**PPRC1 – Peroxisome proliferator-activated receptor gamma coactivator-related protein 1 in Homo sapiens**

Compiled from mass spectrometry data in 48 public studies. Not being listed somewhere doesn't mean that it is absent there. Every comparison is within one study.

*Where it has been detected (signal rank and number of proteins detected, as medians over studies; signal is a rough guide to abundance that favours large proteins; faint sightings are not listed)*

  IMR-90 cells [#1200 of 8800 (1 study)]
  tumor interstitial fluid [#1200 of 2200 (1 study)]
  colon goblet cells [#3300 of 6800 (1 study)]
  transplanted colon organoids [#3500 of 6700 (1 study)]
  HT-29 cells [#3800 of 7500 (1 study)]
  KBM-7 cells [#4100 of 7500 (1 study)]
  SUM159PT cells [#4200 of 7200 (1 study)]
  colon organoids [#4600 of 7500 (1 study)]
  trophectoderm-like cells [#4900 of 8600 (1 study)]
  HEK293T cells [#4700 of 7600 (1 study)]
  A549 cells (Homo sapiens with Simian adenovirus Y25 with Severe acute respiratory syndrome coronavirus 2) [#4300 of 6400 (1 study)]
  A549 cells [#4400 of 6400 (1 study)]
  D283 Med cells [#5400 of 9600 (1 study)]
  SU.86.86 cells [#5000 of 7900 (1 study)]
  HCT116 cells [#5300 of 8700 (4 studies, 4600 to 5600)]
  MDA-MB-468 cells [#6000 of 11000 (1 study)]
  Jurkat cells [#5200 of 7700 (1 study)]
  T-ALL cells [#5200 of 7500 (1 study)]
  A375 cells [#5800 of 9000 (1 study)]
  embryoid bodies [#6200 of 8900 (1 study)]
  1321N1 cells [#7500 of 11000 (1 study)]
  HEK293 cells [#7600 of 11000 (1 study)]

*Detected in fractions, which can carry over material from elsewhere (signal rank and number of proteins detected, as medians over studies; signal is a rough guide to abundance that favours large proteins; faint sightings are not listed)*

  middle frontal gyrus, membranes [#420 of 1700 (1 study)]

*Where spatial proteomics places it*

  nucleus [NCI-H1568 cells, NCI-H1975 cells, NCI-H2009 cells, HEK293 cells]
  nucleosol [HCC827 cells, MCF7 cells]

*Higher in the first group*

  EBV infection (2 days) vs uninfected — primary B cells isolated from human peripheral blood and cultured — 3.3× (n=3)
  embryoid body differentiation vs undifferentiated stem cells — embryoid bodies differentiated from human HS980 embryonic stem cells vs human HS980 embryonic stem cells — 7.1× (n=3)
  BRG1 knockout after 8 months vs early time point — human HCT116 colorectal cancer cells — 1.5× (n=2)
  MG132 vs DMSO in complete medium — human HEK293T cells — 4.4× (n=4)
  MLN4924 vs DMSO in complete medium — human HEK293T cells — 2.2× (n=4)
  MG132 vs DMSO in cysteine-free medium — human HEK293T cells — 3.9× (n=4)
  MLN4924 vs DMSO in cysteine-free medium — human HEK293T cells — 1.7× (n=4)
  erdafitinib-resistant vs parental — human JMSU1 bladder cancer cells — 1.6× (n=3)
  E14 (1 µM, 18 h) vs DMSO — human MM.1S multiple myeloma cells — 3.8× (n=4)

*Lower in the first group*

  gefitinib (48 h) vs untreated, both with BCL6 siRNA — human A431 epidermoid carcinoma cells — 1.6× (n=3)
  PHD2 and GSTP1 double knockout vs control — human HT29 colorectal cancer cells — 1.7× (n=3)
  day 1 vs day 0 of neuronal differentiation — H9 human embryonic stem cells differentiating into induced neurons by NGN2 induction — 1.8× (n=2)
  day 2 vs day 0 of neuronal differentiation — H9 human embryonic stem cells differentiating into induced neurons by NGN2 induction — 4× (n=2)
  day 4 vs day 0 of neuronal differentiation — H9 human embryonic stem cells differentiating into induced neurons by NGN2 induction — 4.5× (n=2)
  day 6 vs day 0 of neuronal differentiation — H9 human embryonic stem cells differentiating into induced neurons by NGN2 induction — 4.6× (n=2); this study has 3 more such comparisons
  day 3 of neuronal differentiation vs undifferentiated iPSCs — human KOLF2.1J iPSCs differentiated into neurons in culture — 2.3× (n=5)
  day 7 of neuronal differentiation vs undifferentiated iPSCs — human KOLF2.1J iPSCs differentiated into neurons in culture — 5.1× (n=5)
  palbociclib (7 days) vs DMSO, in serum-containing medium — human MDA-MB-231 breast cancer cells — 2.2× (n=2)
  palbociclib (7 days) vs DMSO, serum-free medium for the last 24 h — human MDA-MB-231 breast cancer cells — 1.6× (n=3)
  vvDD-IL15 vaccinia virus infection vs mock — human PANC-1 pancreatic carcinoma cells — 1.5× (n=4)
  vvDD-IL2 vaccinia virus infection vs mock — human PANC-1 pancreatic carcinoma cells — 1.4× (n=4)
  RMC-7977 (168 h) vs DMSO — human PANC-1 pancreatic cancer cells — 2.3× (n=3)
  5 uM brequinar (24 h) vs DMSO — human PaTu-8902 pancreatic cancer cells — 1.4× (n=3)
  CTCF degradation by IAA (48 h) vs untreated — human SEM B-cell acute lymphoblastic leukemia cells carrying an auxin-inducible degron on CTCF — 1.4× (n=3)
  hypoxia vs normoxia, both at pH 6.4 — human SW1222 colorectal cancer cells — 2× (n=3)
  2% DMSO vs N2B27 medium without DMSO — human naive pluripotent stem cells differentiated in 2D culture toward trophectoderm — 1.9×

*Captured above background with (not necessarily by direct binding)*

  PLK1-3HA pull-down vs control pull-down — anti-HA pull-downs from human cultured cells arrested in mitosis with nocodazole and treated with BI-2536 — 12× (n=6)
  anti-IGF2BP3 pull-down with RNase wash vs control IgG, DMSO vehicle — anti-IGF2BP3 or control IgG immunoprecipitates from human HCT116 cells — quantified only in IGF2BP3 DMSO RNase (n=3)
  TurboID-TRIM52 pull-down vs TurboID-EGFP pull-down, both with epoxomicin — streptavidin pull-downs of biotinylated proteins from human RKO cells expressing TurboID-TRIM52 vs streptavidin pull-downs of biotinylated proteins from human RKO cells expressing TurboID-EGFP — 3.9× (n=3)
  TurboID-Δ133p53β pull-down vs TurboID alone — streptavidin pull-downs from human U2OS Flp-In T-REx cells expressing TurboID fusions, induced with tetracycline for 24 h — 2.1× (n=3)

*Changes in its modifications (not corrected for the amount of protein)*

  K1119 acetylation (Q5VV67): MS-275 (3 µM, 24 h) vs untreated — human HAP1 cells — 1.5× lower (n=3)
  K1398 acetylation (Q5VV67): MS-275 (3 µM, 24 h) vs untreated — human HAP1 cells — 1.6× lower (n=3)
  K411 acetylation (Q5VV67): MS-275 (3 µM, 24 h) vs untreated — human HAP1 cells — 1.6× lower (n=3)
  S1063 phosphorylation (Q5VV67): Salmonella infection (30 min) vs uninfected — human HCT116 cells — 3× lower (n=3)
  S1063 phosphorylation (Q5VV67): Salmonella infection (2 h) vs uninfected — human HCT116 cells — 2.3× lower (n=3)
  S1063 phosphorylation (Q5VV67): copanlisib plus subasumstat (24 h) vs vehicle control (24 h) — human pancreatic ductal adenocarcinoma cells — 2.1× lower (n=3)
  S1076 phosphorylation (Q5VV67): 30 min anti-IgM stimulation vs unstimulated, both with DMSO solvent — human BL-2 Burkitt lymphoma cells — 1.6× lower (n=2)
  S1076 phosphorylation (Q5VV67): vvDD-IL2 vaccinia virus infection vs mock — human PANC-1 pancreatic carcinoma cells — 2.7× lower (n=4)
  S1076 phosphorylation (Q5VV67): USP7 inhibitor (2 h) vs untreated — human retinal pigment epithelial cells — 1.5× higher (n=3)
  S1076 phosphorylation (Q5VV67): USP7 inhibitor (4 h) vs untreated — human retinal pigment epithelial cells — 2× higher (n=2)
  S1076 phosphorylation (Q5VV67): DYRK1A(WT)-SFB overexpression vs parental — human RPE-1 retinal pigment epithelial cells — 2.4× lower (n=4)
  S1076 phosphorylation (Q5VV67): kinase-dead DYRK1A(K188R)-SFB vs wild-type DYRK1A-SFB overexpression — human RPE-1 retinal pigment epithelial cells — 2.4× higher (n=4)
  S1144 phosphorylation (Q5VV67): 30 min anti-IgM stimulation vs unstimulated, both with DMSO solvent — human BL-2 Burkitt lymphoma cells — 2.1× higher (n=2)
  S1413 phosphorylation (Q5VV67): vvDD-IL2 vaccinia virus infection vs mock — human PANC-1 pancreatic carcinoma cells — 1.6× lower (n=4)
  S301 phosphorylation (Q5VV67): Salmonella infection (30 min) vs uninfected — human HCT116 cells — 2.3× lower (n=3)
  S301 phosphorylation (Q5VV67): 10% serum (10 min) vs untreated — human ML-1 cells — 5.3× higher (n=4)
  S536 phosphorylation (Q5VV67): vvDD-IL2 vaccinia virus infection vs mock — human PANC-1 pancreatic carcinoma cells — 1.6× lower (n=4)
  S547 phosphorylation (Q5VV67): 4 days vs 0 min of differentiation — human pluripotent stem cells differentiating into cerebral organoids — 1.5× lower (n=4)
  S547 phosphorylation (Q5VV67): 8 days vs 0 min of differentiation — human pluripotent stem cells differentiating into cerebral organoids — 2.2× lower (n=4)
  S548 phosphorylation (Q5VV67): vvDD-IL2 vaccinia virus infection vs mock — human PANC-1 pancreatic carcinoma cells — 1.9× lower (n=4)
  S548 phosphorylation (Q5VV67): 4 days vs 0 min of differentiation — human pluripotent stem cells differentiating into cerebral organoids — 1.6× lower (n=4)
  S548 phosphorylation (Q5VV67): 8 days vs 0 min of differentiation — human pluripotent stem cells differentiating into cerebral organoids — 2.3× lower (n=4)
  S771 phosphorylation (Q5VV67): 30 min anti-IgM stimulation vs unstimulated, both with DMSO solvent — human BL-2 Burkitt lymphoma cells — 1.6× higher (n=2)
  S771 phosphorylation (Q5VV67): rapamycin vs DMSO, both with anti-IgM — human BL-2 Burkitt lymphoma cells — 2× lower (n=2)
  S828 phosphorylation (Q5VV67): 10% serum (10 min) vs untreated — human cardiac myocytes (HCM) in culture — 16× lower (n=4)
  T1391 phosphorylation (Q5VV67): copanlisib (24 h) vs vehicle control (24 h) — human pancreatic ductal adenocarcinoma cells — 2.8× lower (n=3)
  T1391 phosphorylation (Q5VV67): copanlisib plus subasumstat (24 h) vs vehicle control (24 h) — human pancreatic ductal adenocarcinoma cells — 2.3× lower (n=3)
  T173 phosphorylation (Q5VV67): vvDD-IL2 vaccinia virus infection vs mock — human PANC-1 pancreatic carcinoma cells — 1.4× lower (n=4)
  T844 phosphorylation (Q5VV67): 10% serum (10 min) vs untreated — human cardiac myocytes (HCM) in culture — 14× lower (n=4)